**Protein composition of crude honeybee (Apis mellifera) venom from İzmir, Aegean Türkiye**

Crude venom was collected from Apis mellifera colonies in the İzmir region of Türkiye's Aegean coast. It was digested with trypsin and profiled by label-free LC–MS/MS. Honeybee venom consists mainly of the lytic peptide melittin, together with phospholipase A2 and smaller peptides that act on mast cells and ion channels. Replicates are repeated injections of the same venom material.

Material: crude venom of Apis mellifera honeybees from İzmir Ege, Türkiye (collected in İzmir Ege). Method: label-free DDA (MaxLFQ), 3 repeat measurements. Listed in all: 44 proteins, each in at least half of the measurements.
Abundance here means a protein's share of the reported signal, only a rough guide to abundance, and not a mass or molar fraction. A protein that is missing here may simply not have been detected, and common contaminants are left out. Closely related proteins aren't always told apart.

Melittin (MELT): 65%; Phospholipase A2 (P00630): 17%; Allergen Api m 6.03 / Api m 6.04 (P83563): 8.1%; Mast cell degranulating peptide (P01499): 4.9%; Secapin (P02852): 1.1%; Secapin-1 (C0HLU0): 0.58%; Icarapin-like (Q5BLY4): 0.57%; Hyaluronidase (406146): 0.46%; Apamin (P01500): 0.39%; PVF1 variant 1 (Pvf1): 0.29%; Major royal jelly protein 9 (Mrjp9): 0.25%; Tertiapin (P56587): 0.17%.
Chymotrypsin inhibitor (P56682): 0.071%; Nucleobindin-2 (LOC408600): 0.065%; Omega-conotoxin-like protein 1 (H9KQJ7): 0.063%, detected in 2 of 3; Phospholipase A2-like (LOC724436): 0.052%; Major royal jelly protein 1 (Mrjp1): 0.046%; Peptidyl-prolyl cis-trans isomerase (Ppib): 0.041%; Venom acid phosphatase Acph-1 (Q5BLY5): 0.041%, detected in 2 of 3; Prosaposin isoform X1 (408808): 0.039%; Venom carboxylesterase-6 (B2D0J5): 0.037%; Major royal jelly protein 2 (Mrjp2): 0.026%; Odorant binding protein 14 precursor (Obp14): 0.025%, detected in 2 of 3; Apolipophorin-III-like protein (A4): 0.025%.
Multiple coagulation factor deficiency protein 2 homolog (409790): 0.025%; Uncharacterized protein LOC100577847 isoform X1 (100577847): 0.024%, detected in 2 of 3; Cysteine proteinase CG12163 isoform X1 (408851): 0.024%; Uncharacterized protein LOC100577054 isoform X1 (LOC100577054): 0.022%, detected in 2 of 3; Uncharacterized protein (A0A8U1DIW2): 0.021%; Venom serine carboxypeptidase (C9WMM5): 0.019%; Major royal jelly protein 8 (Mrjp8): 0.019%, detected in 2 of 3; Uncharacterized protein LOC102655788 (LOC102655788): 0.019%, detected in 2 of 3; CLIP domain-containing serine protease (550671): 0.016%, detected in 2 of 3; Major royal jelly protein 3 (Mrjp3): 0.016%, detected in 2 of 3; Selenoprotein F isoform X2 (410663): 0.014%, detected in 2 of 3; Uncharacterized protein LOC725661 (LOC725661): 0.014%.
Venom dipeptidyl peptidase 4 (B2D0J4): 0.013%; Carboxypeptidase D isoform X1 (LOC724816): 0.011%, detected in 2 of 3; Defensin-1 (P17722): 0.011%, detected in 2 of 3; peptidylglycine monooxygenase (LOC412898): 0.011%, detected in 2 of 3; DnaJ homolog shv (LOC552223): 0.0089%, detected in 2 of 3; Major royal jelly protein 5 (Mrjp5): 0.0081%, detected in 2 of 3; Apolipophorins (LOC408961): 0.0077%, detected in 2 of 3; Vitellogenin (Vg): 0.0051%, detected in 2 of 3.

Melittin, phospholipase A2, the Api m 6 allergen and mast cell degranulating peptide lead the list, as expected for bee venom. Low-level vitellogenin, apolipophorins and major royal jelly proteins are typical of hemolymph and other gland secretions and may come from minor carry-over during venom collection. The antimicrobial peptide defensin-1 is also detected.